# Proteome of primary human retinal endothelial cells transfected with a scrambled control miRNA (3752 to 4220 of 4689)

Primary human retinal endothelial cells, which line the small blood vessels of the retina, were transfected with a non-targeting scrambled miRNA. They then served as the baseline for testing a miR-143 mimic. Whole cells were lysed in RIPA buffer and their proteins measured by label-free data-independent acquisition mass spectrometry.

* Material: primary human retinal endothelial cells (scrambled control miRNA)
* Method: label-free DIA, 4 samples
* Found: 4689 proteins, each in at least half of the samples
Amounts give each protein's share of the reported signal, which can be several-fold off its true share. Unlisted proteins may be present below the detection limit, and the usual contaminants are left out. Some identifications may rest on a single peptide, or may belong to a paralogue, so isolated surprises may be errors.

Rank,Gene name,Name,Abundance (ppm)
3752,NUCKS1,Nuclear ubiquitous casein and cyclin-dependent kinase substrate 1,17
3753,RASAL2,Ras GTPase-activating protein nGAP,17
3754,MPDZ,Multiple PDZ domain protein,17
3755,SLC33A1,Acetyl-coenzyme A transporter 1,17
3756,DDT,D-dopachrome decarboxylase,17
3757,SNX27,Sorting nexin-27,17
3758,MIDEAS,Mitotic deacetylase-associated SANT domain protein,17
3759,C9orf78,Splicing factor C9orf78,17
3760,TOR1AIP2,Torsin-1A-interacting protein 2,17
3761,ATPAF2,ATP synthase mitochondrial F1 complex assembly factor 2,17
3762,NIF3L1,NIF3-like protein 1,17
3763,TOX4,TOX high mobility group box family member 4,17
3764,HDGFL2,Hepatoma-derived growth factor-related protein 2,17
3765,NDUFA7,NADH dehydrogenase [ubiquinone] 1 alpha subcomplex subunit 7,17
3766,RIOK3,Serine/threonine-protein kinase RIO3,17
3767,ZNF609,Zinc finger protein 609,17
3768,MPZL1,Myelin protein zero-like protein 1,17
3769,TOM1,Target of Myb1 membrane trafficking protein,17
3770,STIM2,Stromal interaction molecule 2,17
3771,CNOT2,CCR4-NOT transcription complex subunit 2,17
3772,INPP5K,Inositol polyphosphate 5-phosphatase K,17
3773,RUSF1,RUS family member 1,17
3774,CHKB,Choline/ethanolamine kinase,17
3775,SRPK2,SRSF protein kinase 2,17
3776,CAMLG,Guided entry of tail-anchored proteins factor CAMLG,17
3777,RTRAF,"RNA transcription, translation and transport factor protein",17
3778,METTL13,eEF1A lysine and N-terminal methyltransferase,17
3779,AGRN,Agrin,17
3780,PANK2,"Pantothenate kinase 2, mitochondrial",16
3781,HCCS,Holocytochrome c-type synthase,16
3782,ALKBH5,RNA demethylase ALKBH5,16
3783,DDX49,Probable ATP-dependent RNA helicase DDX49,16
3784,HS2ST1,Heparan sulfate 2-O-sulfotransferase 1,16
3785,RBM19,Probable RNA-binding protein 19,16
3786,RAB3D,Ras-related protein Rab-3D,16
3787,GPN1,GPN-loop GTPase 1,16
3788,RNF31,E3 ubiquitin-protein ligase RNF31,16
3789,RBMXL1,"RNA binding motif protein, X-linked-like-1",16
3790,POLR1B,DNA-directed RNA polymerase I subunit RPA2,16
3791,BLOC1S6,Biogenesis of lysosome-related organelles complex 1 subunit 6,16
3792,MRTFB,Myocardin-related transcription factor B,16
3793,USE1,Vesicle transport protein USE1,16
3794,MRPL49,Large ribosomal subunit protein mL49,16
3795,S1PR1,Sphingosine 1-phosphate receptor 1,16
3796,SYNM,Synemin,16
3797,FARP1,"FERM, ARHGEF and pleckstrin domain-containing protein 1",16
3798,ACSF2,"Medium-chain acyl-CoA ligase ACSF2, mitochondrial",16
3799,ASPSCR1,Tether containing UBX domain for GLUT4,16
3800,OCRL,Inositol polyphosphate 5-phosphatase OCRL,16
3801,MAPK8,Mitogen-activated protein kinase 8,16
3802,SNAPIN,SNARE-associated protein Snapin,16
3803,ITCH,E3 ubiquitin-protein ligase Itchy homolog,16
3804,PRRC2B,Protein PRRC2B,16
3805,VPS52,Vacuolar protein sorting-associated protein 52 homolog,16
3806,MLF2,Myeloid leukemia factor 2,16
3807,FILIP1L,Filamin A-interacting protein 1-like,16
3808,AKT3,RAC-gamma serine/threonine-protein kinase,16
3809,DIPK1B,Divergent protein kinase domain 1B,16
3810,CHTOP,Chromatin target of PRMT1 protein,16
3811,AGAP3,"Arf-GAP with GTPase, ANK repeat and PH domain-containing protein 3",16
3812,LIG1,DNA ligase 1,16
3813,KCTD5,BTB/POZ domain-containing protein KCTD5,16
3814,SCD,Stearoyl-CoA desaturase,16
3815,PSEN1,Presenilin-1,16
3816,TSPAN14,Tetraspanin-14,16
3817,RAB9A,Ras-related protein Rab-9A,16
3818,CHD2,Chromodomain-helicase-DNA-binding protein 2,16
3819,MROH1,Maestro heat-like repeat-containing protein family member 1,16
3820,CRIM1,Cysteine-rich motor neuron 1 protein,16
3821,ADGRL2,Adhesion G protein-coupled receptor L2,16
3822,STK25,Serine/threonine-protein kinase 25,16
3823,DCUN1D1,DCN1-like protein 1,16
3824,GMDS,"GDP-mannose 4,6 dehydratase",16
3825,SEL1L,Protein sel-1 homolog 1,16
3826,GBP2,Guanylate-binding protein 2,16
3827,WDR48,WD repeat-containing protein 48,16
3828,STRN3,Striatin-3,16
3829,KRIT1,Krev interaction trapped protein 1,16
3830,RABGEF1,Rab5 GDP/GTP exchange factor,16
3831,TM9SF1,Transmembrane 9 superfamily member 1,16
3832,HTATSF1,17S U2 SnRNP complex component HTATSF1,16
3833,CXorf38,Uncharacterized protein CXorf38,16
3834,HSD17B7,3-keto-steroid reductase/17-beta-hydroxysteroid dehydrogenase 7,16
3835,PLEKHF1,Pleckstrin homology domain-containing family F member 1,16
3836,MED16,Mediator of RNA polymerase II transcription subunit 16,16
3837,C1QTNF6,Complement C1q tumor necrosis factor-related protein 6,15
3838,GSTM4,Glutathione S-transferase Mu 4,15
3839,NMRAL1,NmrA-like family domain-containing protein 1,15
3840,GOLIM4,Golgi integral membrane protein 4,15
3841,FRMD8,FERM domain-containing protein 8,15
3842,EPB41,Protein 4.1,15
3843,DNTTIP1,Deoxynucleotidyltransferase terminal-interacting protein 1,15
3844,SLC35E1,Solute carrier family 35 member E1,15
3845,DDX41,Probable ATP-dependent RNA helicase DDX41,15
3846,CDK5RAP3,CDK5 regulatory subunit-associated protein 3,15
3847,PIAS2,E3 SUMO-protein ligase PIAS2,15
3848,ATP6AP2,Renin receptor,15
3849,PPP2R2D,Serine/threonine-protein phosphatase 2A 55 kDa regulatory subunit B delta isoform,15
3850,TOP3B,DNA topoisomerase 3-beta-1,15
3851,PBDC1,Protein PBDC1,15
3852,PNO1,RNA-binding protein PNO1,15
3853,STXBP5,Syntaxin-binding protein 5,15
3854,MED17,Mediator of RNA polymerase II transcription subunit 17,15
3855,GOLPH3L,Golgi phosphoprotein 3-like,15
3856,GUSB,Beta-glucuronidase,15
3857,THOC5,THO complex subunit 5,15
3858,AKT2,RAC-beta serine/threonine-protein kinase,15
3859,EFNB2,Ephrin-B2,15
3860,VPS41,Vacuolar protein sorting-associated protein 41 homolog,15
3861,DHX8,ATP-dependent RNA helicase DHX8,15
3862,PLCD1,"1-phosphatidylinositol 4,5-bisphosphate phosphodiesterase delta-1",15
3863,HARS2,"Histidine--tRNA ligase, mitochondrial",15
3864,MAN2B1,Lysosomal alpha-mannosidase,15
3865,UBR5,E3 ubiquitin-protein ligase UBR5,15
3866,FASTKD2,"FAST kinase domain-containing protein 2, mitochondrial",15
3867,TECPR1,Tectonin beta-propeller repeat-containing protein 1,15
3868,B3GALT6,"Beta-1,3-galactosyltransferase 6",15
3869,VCPIP1,Deubiquitinating protein VCPIP1,15
3870,ARID1A,AT-rich interactive domain-containing protein 1A,15
3871,DBT,"Lipoamide acyltransferase component of branched-chain alpha-keto acid dehydrogenase complex, mitochondrial",15
3872,UQCC2,Ubiquinol-cytochrome c reductase complex assembly factor 2,15
3873,SCRN3,Secernin-3,15
3874,MAP3K20,Mitogen-activated protein kinase kinase kinase 20,15
3875,FADD,FAS-associated death domain protein,15
3876,RABGGTB,Geranylgeranyl transferase type-2 subunit beta,15
3877,IQGAP3,Ras GTPase-activating-like protein IQGAP3,15
3878,SMARCAL1,SWI/SNF-related matrix-associated actin-dependent regulator of chromatin subfamily A-like protein 1,15
3879,RBM4B,RNA-binding protein 4B,15
3880,CHUK,Inhibitor of nuclear factor kappa-B kinase subunit alpha,15
3881,GPAT3,Glycerol-3-phosphate acyltransferase 3,15
3882,ANAPC1,Anaphase-promoting complex subunit 1,15
3883,TMEM87A,Transmembrane protein 87A,15
3884,COL8A1,Collagen alpha-1(VIII) chain,15
3885,WWC3,Protein WWC3,15
3886,RIT1,GTP-binding protein Rit1,15
3887,ATF7IP,Activating transcription factor 7-interacting protein 1,15
3888,KIN,DNA/RNA-binding protein KIN17,15
3889,PDPK1/PDPK2P,3-phosphoinositide-dependent protein kinase 1,15
3890,KLHL18,Kelch-like protein 18,15
3891,GRK5,G protein-coupled receptor kinase 5,15
3892,STAG1,Cohesin subunit SA-1,15
3893,TAF15,TATA-binding protein-associated factor 2N,15
3894,GRB2,Growth factor receptor-bound protein 2,15
3895,RNF40,E3 ubiquitin-protein ligase BRE1B,15
3896,DAP,Death-associated protein 1,15
3897,MTPN,Myotrophin,15
3898,CEP41,Centrosomal protein of 41 kDa,15
3899,STRN4,Striatin-4,15
3900,VPS39,Vam6/Vps39-like protein,15
3901,ZFAND2B,AN1-type zinc finger protein 2B,15
3902,STAT2,Signal transducer and activator of transcription 2,15
3903,ARIH2,E3 ubiquitin-protein ligase ARIH2,15
3904,EPN2,Epsin-2,15
3905,GSTM1,Glutathione S-transferase Mu 1,15
3906,RAP2A,Ras-related protein Rap-2a,15
3907,BNIP1,Vesicle transport protein SEC20,15
3908,ELF1,ETS-related transcription factor Elf-1,15
3909,TTC17,Tetratricopeptide repeat protein 17,15
3910,STK26,Serine/threonine-protein kinase 26,15
3911,ZC3H14,Zinc finger CCCH domain-containing protein 14,15
3912,PTPRK,Receptor-type tyrosine-protein phosphatase kappa,15
3913,DUS3L,tRNA-dihydrouridine(47) synthase [NAD(P)(+)]-like,15
3914,UCKL1,Uridine-cytidine kinase-like 1,15
3915,TKFC,Triokinase/FMN cyclase,15
3916,GCLC,Glutamate--cysteine ligase catalytic subunit,14
3917,RAPH1,Ras-associated and pleckstrin homology domains-containing protein 1,14
3918,GLYR1,Cytokine-like nuclear factor N-PAC,14
3919,STX8,Syntaxin-8,14
3920,APPL2,DCC-interacting protein 13-beta,14
3921,EIPR1,EARP and GARP complex-interacting protein 1,14
3922,SCD5,Stearoyl-CoA desaturase 5,14
3923,CDK6,Cyclin-dependent kinase 6,14
3924,TRPT1,tRNA 2'-phosphotransferase 1,14
3925,ORC5,Origin recognition complex subunit 5,14
3926,EXD2,Exonuclease 3'-5' domain-containing protein 2,14
3927,TTI1,TELO2-interacting protein 1 homolog,14
3928,RDH14,Retinol dehydrogenase 14,14
3929,ANGPTL4,Angiopoietin-related protein 4,14
3930,CWC22,Pre-mRNA-splicing factor CWC22 homolog,14
3931,NADK2,"NAD kinase 2, mitochondrial",14
3932,AVEN,Cell death regulator Aven,14
3933,NKRF,NF-kappa-B-repressing factor,14
3934,CRBN,Protein cereblon,14
3935,SYF2,Pre-mRNA-splicing factor SYF2,14
3936,DIP2B,Disco-interacting protein 2 homolog B,14
3937,MTHFS,5-formyltetrahydrofolate cyclo-ligase,14
3938,LEO1,RNA polymerase-associated protein LEO1,14
3939,TLE1/TLE4,Transducin-like enhancer protein 1,14
3940,BRAP,BRCA1-associated protein,14
3941,ACAD8,"Isobutyryl-CoA dehydrogenase, mitochondrial",14
3942,RELCH,RAB11-binding protein RELCH,14
3943,PRKD3,Serine/threonine-protein kinase D3,14
3944,MRPS11,Small ribosomal subunit protein uS11m,14
3945,NSFL1C,NSFL1 cofactor p47,14
3946,MTMR14,"Phosphatidylinositol-3,5-bisphosphate 3-phosphatase MTMR14",14
3947,SF3B4,Splicing factor 3B subunit 4,14
3948,TMEM41A,Transmembrane protein 41A,14
3949,INTS4,Integrator complex subunit 4,14
3950,TRIM65,E3 ubiquitin-protein ligase TRIM65,14
3951,C11orf54,Ester hydrolase C11orf54,14
3952,PIK3CA,"Phosphatidylinositol 4,5-bisphosphate 3-kinase catalytic subunit alpha isoform",14
3953,TNS2,Tensin-2,14
3954,ERBIN,Erbin,14
3955,RELL1,RELT-like protein 1,14
3956,ODR4,Protein odr-4 homolog,14
3957,ENOSF1,Mitochondrial enolase superfamily member 1,14
3958,MAD2L1,Mitotic spindle assembly checkpoint protein MAD2A,14
3959,RASSF2,Ras association domain-containing protein 2,14
3960,STX10,Syntaxin-10,14
3961,SPC25,Kinetochore protein Spc25,14
3962,HELZ,Probable helicase with zinc finger domain,14
3963,CANT1,Soluble calcium-activated nucleotidase 1,14
3964,ANAPC4,Anaphase-promoting complex subunit 4,14
3965,NAA40,N-alpha-acetyltransferase 40,14
3966,PCDHGA12/PCDHGC3/PCDHGB4/…,Protocadherin gamma-A12,14
3967,TRMT5,tRNA (guanine(37)-N(1))-methyltransferase,14
3968,FBXO3,F-box only protein 3,14
3969,EFR3A,Protein EFR3 homolog A,14
3970,TTC7B,Tetratricopeptide repeat protein 7B,14
3971,HMGN1,Non-histone chromosomal protein HMG-14,14
3972,COG6,Conserved oligomeric Golgi complex subunit 6,14
3973,PNPLA2,Patatin-like phospholipase domain-containing protein 2,14
3974,MSTO1,Protein misato homolog 1,14
3975,RNF14,E3 ubiquitin-protein ligase RNF14,14
3976,FASTKD5,"FAST kinase domain-containing protein 5, mitochondrial",14
3977,NDUFB11,"NADH dehydrogenase [ubiquinone] 1 beta subcomplex subunit 11, mitochondrial",14
3978,ACSF3,"Malonate--CoA ligase ACSF3, mitochondrial",14
3979,VWA8,von Willebrand factor A domain-containing protein 8,14
3980,CAMSAP2,Calmodulin-regulated spectrin-associated protein 2,14
3981,PTPN14,Tyrosine-protein phosphatase non-receptor type 14,14
3982,FN3K,Fructosamine-3-kinase,14
3983,VPS25,Vacuolar protein-sorting-associated protein 25,14
3984,RAD9A,Cell cycle checkpoint control protein RAD9A,14
3985,TRAPPC8,Trafficking protein particle complex subunit 8,14
3986,IFRD2,Interferon-related developmental regulator 2,14
3987,NEDD8,Ubiquitin-like protein NEDD8,14
3988,POLR3B,DNA-directed RNA polymerase III subunit RPC2,14
3989,CLK3,Dual specificity protein kinase CLK3,13
3990,RPAP1,RNA polymerase II-associated protein 1,13
3991,ALG6,"Dolichyl pyrophosphate Man9GlcNAc2 alpha-1,3-glucosyltransferase",13
3992,SCPEP1,Retinoid-inducible serine carboxypeptidase,13
3993,NKIRAS2,NF-kappa-B inhibitor-interacting Ras-like protein 2,13
3994,THUMPD3,tRNA (guanine(6)-N(2))-methyltransferase THUMP3,13
3995,RECK,Reversion-inducing cysteine-rich protein with Kazal motifs,13
3996,KIDINS220,Kinase D-interacting substrate of 220 kDa,13
3997,CASKIN2,Caskin-2,13
3998,ARFRP1,ADP-ribosylation factor-related protein 1,13
3999,LPIN1,Phosphatidate phosphatase LPIN1,13
4000,ATG13,Autophagy-related protein 13,13
4001,RILPL1,RILP-like protein 1,13
4002,PRKAG2,5'-AMP-activated protein kinase subunit gamma-2,13
4003,TYMS,Thymidylate synthase,13
4004,ECSIT,"Evolutionarily conserved signaling intermediate in Toll pathway, mitochondrial",13
4005,PPP1R21,Protein phosphatase 1 regulatory subunit 21,13
4006,ESF1,ESF1 homolog,13
4007,RGS10,Regulator of G-protein signaling 10,13
4008,WDR45B,WD repeat domain phosphoinositide-interacting protein 3,13
4009,MAN1A1,"Mannosyl-oligosaccharide 1,2-alpha-mannosidase IA",13
4010,SRR,Serine racemase,13
4011,MEF2D,Myocyte-specific enhancer factor 2D,13
4012,SMG6,Telomerase-binding protein EST1A,13
4013,ATE1,Arginyl-tRNA--protein transferase 1,13
4014,ARHGAP21,Rho GTPase-activating protein 21,13
4015,MED25,Mediator of RNA polymerase II transcription subunit 25,13
4016,PDE4D,"3',5'-cyclic-AMP phosphodiesterase 4D",13
4017,TACSTD2,Tumor-associated calcium signal transducer 2,13
4018,SDF2,Stromal cell-derived factor 2,13
4019,NGLY1,Peptide-N(4)-(N-acetyl-beta-glucosaminyl)asparagine amidase,13
4020,TMEM259,Membralin,13
4021,OGFOD1,Prolyl 3-hydroxylase OGFOD1,13
4022,TMEM209,Transmembrane protein 209,13
4023,WDHD1,WD repeat and HMG-box DNA-binding protein 1,13
4024,AGL,Glycogen debranching enzyme,13
4025,TPRKB,EKC/KEOPS complex subunit TPRKB,13
4026,SYT1,Synaptotagmin-1,13
4027,CHCHD6,MICOS complex subunit MIC25,13
4028,PDE2A,"cGMP-dependent 3',5'-cyclic phosphodiesterase",13
4029,MYCBP2,E3 ubiquitin-protein ligase MYCBP2,13
4030,NSMCE1,Non-structural maintenance of chromosomes element 1 homolog,13
4031,POLR3A,DNA-directed RNA polymerase III subunit RPC1,13
4032,TBC1D2,TBC1 domain family member 2A,13
4033,LDLRAP1,Low density lipoprotein receptor adapter protein 1,13
4034,USP24,Ubiquitin carboxyl-terminal hydrolase 24,13
4035,P4HA3,Prolyl 4-hydroxylase subunit alpha-3,13
4036,RGL2,Ral guanine nucleotide dissociation stimulator-like 2,13
4037,ADGRG6,Adhesion G-protein coupled receptor G6,13
4038,C2CD2,C2 domain-containing protein 2,13
4039,IKBKB,Inhibitor of nuclear factor kappa-B kinase subunit beta,13
4040,GNL3L,Guanine nucleotide-binding protein-like 3-like protein,13
4041,ITSN1,Intersectin-1,13
4042,CC2D1B,Coiled-coil and C2 domain-containing protein 1B,13
4043,WAPL,Wings apart-like protein homolog,13
4044,SMARCD1,SWI/SNF-related matrix-associated actin-dependent regulator of chromatin subfamily D member 1,13
4045,GPALPP1,GPALPP motifs-containing protein 1,13
4046,RBM45,RNA-binding protein 45,13
4047,BPHL,Serine hydrolase BPHL,13
4048,UNC13B,Protein unc-13 homolog B,13
4049,TRMT61A,tRNA (adenine(58)-N(1))-methyltransferase catalytic subunit TRMT61A,13
4050,SCLY,Selenocysteine lyase,13
4051,TNRC6A,Trinucleotide repeat-containing gene 6A protein,12
4052,OXA1L,Mitochondrial inner membrane protein OXA1L,12
4053,INPP4A,Inositol polyphosphate-4-phosphatase type I A,12
4054,FAM124B,Protein FAM124B,12
4055,RNGTT,mRNA-capping enzyme,12
4056,FYCO1,FYVE and coiled-coil domain-containing protein 1,12
4057,ZNF428,Zinc finger protein 428,12
4058,SMG8,Nonsense-mediated mRNA decay factor SMG8,12
4059,MINPP1,Multiple inositol polyphosphate phosphatase 1,12
4060,C2orf49,Ashwin,12
4061,NDC1,Nucleoporin NDC1,12
4062,TTC5,Tetratricopeptide repeat protein 5,12
4063,KCTD3,BTB/POZ domain-containing protein KCTD3,12
4064,RB1,Retinoblastoma-associated protein,12
4065,ITM2B,Integral membrane protein 2B,12
4066,CHMP1A,Charged multivesicular body protein 1a,12
4067,PPP2R5B,Serine/threonine-protein phosphatase 2A 56 kDa regulatory subunit beta isoform,12
4068,MARCKS,Myristoylated alanine-rich C-kinase substrate,12
4069,HDAC3,Histone deacetylase 3,12
4070,DDX55,ATP-dependent RNA helicase DDX55,12
4071,AXL,Tyrosine-protein kinase receptor UFO,12
4072,PCDH10,Protocadherin-10,12
4073,CNTNAP3B/CNTNAP3,Contactin-associated protein-like 3B,12
4074,DDX24,ATP-dependent RNA helicase DDX24,12
4075,FAM114A1,Protein NOXP20,12
4076,NAT1,Arylamine N-acetyltransferase 1,12
4077,TRIM26,Tripartite motif-containing protein 26,12
4078,LDLR,Low-density lipoprotein receptor,12
4079,MTMR10,Myotubularin-related protein 10,12
4080,PLCB1,"1-phosphatidylinositol 4,5-bisphosphate phosphodiesterase beta-1",12
4081,ATM,Serine-protein kinase ATM,12
4082,FADS3,Fatty acid desaturase 3,12
4083,IAH1,Isoamyl acetate-hydrolyzing esterase 1 homolog,12
4084,BTAF1,TATA-binding protein-associated factor 172,12
4085,PPP2R1B,Serine/threonine-protein phosphatase 2A 65 kDa regulatory subunit A beta isoform,12
4086,HAUS6,HAUS augmin-like complex subunit 6,12
4087,TSC2,Tuberin,12
4088,CHD1L,Chromodomain-helicase-DNA-binding protein 1-like,12
4089,DCAF5,DDB1- and CUL4-associated factor 5,12
4090,POLR3D,DNA-directed RNA polymerase III subunit RPC4,12
4091,SLC39A7,Zinc transporter SLC39A7,12
4092,RAB2B,Ras-related protein Rab-2B,12
4093,COMMD1,COMM domain-containing protein 1,12
4094,CIC,Protein capicua homolog,12
4095,CROT,Peroxisomal carnitine O-octanoyltransferase,12
4096,KDELR2,ER lumen protein-retaining receptor 2,12
4097,LZTFL1,Leucine zipper transcription factor-like protein 1,12
4098,LYPLA2,Acyl-protein thioesterase 2,12
4099,APOL2,Apolipoprotein L2,12
4100,MAPKAP1,Target of rapamycin complex 2 subunit MAPKAP1,12
4101,ATP6V0D1,V-type proton ATPase subunit d 1,12
4102,NTN4,Netrin-4,12
4103,ETNK1,Ethanolamine kinase 1,12
4104,PPM1B,Protein phosphatase 1B,12
4105,MIGA1,Mitoguardin 1,12
4106,ERCC6L,DNA excision repair protein ERCC-6-like,12
4107,ACOX3,Peroxisomal acyl-coenzyme A oxidase 3,12
4108,NLRX1,NLR family member X1,12
4109,CLDN5,Claudin-5,12
4110,SPRYD7,SPRY domain-containing protein 7,12
4111,HTT,Huntingtin,12
4112,NF2,Merlin,12
4113,XPNPEP3,Xaa-Pro aminopeptidase 3,12
4114,ARMC6,Armadillo repeat-containing protein 6,12
4115,MLLT1,Protein ENL,12
4116,CCNH,Cyclin-H,12
4117,SDHD,"Succinate dehydrogenase [ubiquinone] cytochrome b small subunit, mitochondrial",12
4118,RARS2,"Probable arginine--tRNA ligase, mitochondrial",12
4119,LMCD1,LIM and cysteine-rich domains protein 1,12
4120,TRRAP,Transformation/transcription domain-associated protein,12
4121,YJU2,Splicing factor YJU2,12
4122,TNFAIP2,Tumor necrosis factor alpha-induced protein 2,12
4123,ATP9A,Probable phospholipid-transporting ATPase IIA,12
4124,RCC1L,RCC1-like G exchanging factor-like protein,12
4125,MRPL46,Large ribosomal subunit protein mL46,12
4126,GLT8D1,Glycosyltransferase 8 domain-containing protein 1,11
4127,HEATR5A,HEAT repeat-containing protein 5A,11
4128,TNRC6B,Trinucleotide repeat-containing gene 6B protein,11
4129,FAM120B,Constitutive coactivator of peroxisome proliferator-activated receptor gamma,11
4130,ZMAT3,Zinc finger matrin-type protein 3,11
4131,STEEP1,STING ER exit protein,11
4132,PHF3,PHD finger protein 3,11
4133,SETDB1,Histone-lysine N-methyltransferase SETDB1,11
4134,LAMTOR4,Ragulator complex protein LAMTOR4,11
4135,LPCAT4,Lysophospholipid acyltransferase LPCAT4,11
4136,STK4,Serine/threonine-protein kinase 4,11
4137,VIRMA,Protein virilizer homolog,11
4138,WIPI1,WD repeat domain phosphoinositide-interacting protein 1,11
4139,DOCK5,Dedicator of cytokinesis protein 5,11
4140,STRBP,Spermatid perinuclear RNA-binding protein,11
4141,MON1B,Vacuolar fusion protein MON1 homolog B,11
4142,ZFP36L2,mRNA decay activator protein ZFP36L2,11
4143,LRRC14,Leucine-rich repeat-containing protein 14,11
4144,PTRH1,Peptidyl-tRNA hydrolase,11
4145,XPO6,Exportin-6,11
4146,TUBGCP4,Gamma-tubulin complex component 4,11
4147,SLC25A29,Mitochondrial basic amino acids transporter,11
4148,ABHD4,(Lyso)-N-acylphosphatidylethanolamine lipase,11
4149,NLRP1,"NACHT, LRR and PYD domains-containing protein 1",11
4150,PTPRA,Receptor-type tyrosine-protein phosphatase alpha,11
4151,DDX28,Probable ATP-dependent RNA helicase DDX28,11
4152,AP1S2,AP-1 complex subunit sigma-2,11
4153,MAOA,Amine oxidase [flavin-containing] A,11
4154,COG5,Conserved oligomeric Golgi complex subunit 5,11
4155,PPP4R2,Serine/threonine-protein phosphatase 4 regulatory subunit 2,11
4156,FBXO30,F-box only protein 30,11
4157,CYP20A1,Cytochrome P450 20A1,11
4158,ATOX1,Copper transport protein ATOX1,11
4159,SLC35F6,Solute carrier family 35 member F6,11
4160,GAN,Gigaxonin,11
4161,PTPMT1,Phosphatidylglycerophosphatase and protein-tyrosine phosphatase 1,11
4162,TCN2,Transcobalamin-2,11
4163,C1GALT1C1,C1GALT1-specific chaperone 1,11
4164,ELOC,Elongin-C,11
4165,TBC1D13,TBC1 domain family member 13,11
4166,SNX7,Sorting nexin-7,11
4167,CIAPIN1,Anamorsin,11
4168,DPYD,Dihydropyrimidine dehydrogenase [NADP(+)],11
4169,MCM3AP,Germinal-center associated nuclear protein,11
4170,RIOX2,Ribosomal oxygenase 2,11
4171,TRABD,TraB domain-containing protein,11
4172,TP53RK,EKC/KEOPS complex subunit TP53RK,11
4173,SAMD4B,Protein Smaug homolog 2,11
4174,PIP5K1C,Phosphatidylinositol 4-phosphate 5-kinase type-1 gamma,11
4175,R3HDM1,R3H domain-containing protein 1,11
4176,MICU1,"Calcium uptake protein 1, mitochondrial",11
4177,CCM2,Cerebral cavernous malformations 2 protein,11
4178,SHE,SH2 domain-containing adapter protein E,11
4179,SEMA3D,Semaphorin-3D,11
4180,RHOJ,Rho-related GTP-binding protein RhoJ,11
4181,FAM43A,Protein FAM43A,11
4182,GALK2,N-acetylgalactosamine kinase,11
4183,COL5A1,Collagen alpha-1(V) chain,11
4184,PEX3,Peroxisomal biogenesis factor 3,11
4185,BCKDK,Branched-chain alpha-ketoacid dehydrogenase kinase,11
4186,ALDH1A3,Retinaldehyde dehydrogenase 3,11
4187,QRSL1,"Glutamyl-tRNA(Gln) amidotransferase subunit A, mitochondrial",11
4188,KDM5C,Lysine-specific demethylase 5C,11
4189,ZGPAT,Zinc finger CCCH-type with G patch domain-containing protein,11
4190,BTD,Biotinidase,11
4191,SLC17A5,Sialin,11
4192,SKP1,S-phase kinase-associated protein 1,11
4193,AAMP,Angio-associated migratory cell protein,11
4194,GATD1,Glutamine amidotransferase-like class 1 domain-containing protein 1,11
4195,SRA1,Steroid receptor RNA activator 1,11
4196,GAS2L1,GAS2-like protein 1,10
4197,GPATCH8,G patch domain-containing protein 8,10
4198,SYNGR2,Synaptogyrin-2,10
4199,LIMK1,LIM domain kinase 1,10
4200,FTH1,Ferritin heavy chain,10
4201,MCC,Colorectal mutant cancer protein,10
4202,FCHSD2,F-BAR and double SH3 domains protein 2,10
4203,TRIM24,Transcription intermediary factor 1-alpha,10
4204,ABCA3,Phospholipid-transporting ATPase ABCA3,10
4205,GTF2H2C,General transcription factor IIH subunit 2-like protein,10
4206,SIAE,Sialate O-acetylesterase,10
4207,MRPL30,Large ribosomal subunit protein uL30m,10
4208,MPHOSPH8,M-phase phosphoprotein 8,10
4209,INPP5F,Phosphatidylinositide phosphatase SAC2,10
4210,ZMYM4,Zinc finger MYM-type protein 4,10
4211,SLC26A2,Sulfate transporter,10
4212,MDC1,Mediator of DNA damage checkpoint protein 1,10
4213,ADGRF5,Adhesion G protein-coupled receptor F5,10
4214,SLFN5,Schlafen family member 5,10
4215,CPT2,"Carnitine O-palmitoyltransferase 2, mitochondrial",10
4216,CRYL1,Lambda-crystallin homolog,10
4217,APBB2,Amyloid beta precursor protein binding family B member 2,10
4218,CIP2A,Protein CIP2A,10
4219,KLHDC3,Kelch domain-containing protein 3,10
4220,MDN1,Midasin,10